Title: NPGR2 (Protein NPGR2) in Arabidopsis thaliana [Q66GN3]

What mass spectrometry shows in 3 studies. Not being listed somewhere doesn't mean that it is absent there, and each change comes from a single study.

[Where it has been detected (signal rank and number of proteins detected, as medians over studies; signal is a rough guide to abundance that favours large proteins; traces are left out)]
  seed | rank 5300 of 7800 (1 study)
  whole plant | rank 7200 of 10000 (1 study)

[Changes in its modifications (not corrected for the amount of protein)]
  S63 phosphorylation (Q66GN3): phosphate vs phosphate-starved — Arabidopsis thaliana suspension cell cultures — 4.6x higher (n=4)